Title: High mobility group box 3b (hmgb3b) in Danio rerio

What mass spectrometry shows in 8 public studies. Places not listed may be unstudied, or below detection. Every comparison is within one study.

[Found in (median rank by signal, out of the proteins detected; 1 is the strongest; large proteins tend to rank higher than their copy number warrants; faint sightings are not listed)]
• liver | rank 710 of 5200 (1 study)
• sperm | rank 830 of 4700 (1 study)
• larva | rank 1000 of 6000 (1 study)
• eye | rank 770 of 2700 (1 study)
• ventricle | rank 1300 of 5000 (1 study)
• atrium | rank 1300 of 5300 (1 study)
• PAC2 cells | rank 1600 of 6400 (1 study)
• larval trunk | rank 1600 of 5700 (1 study)
• endothelial cells | rank 920 of 2000 (1 study)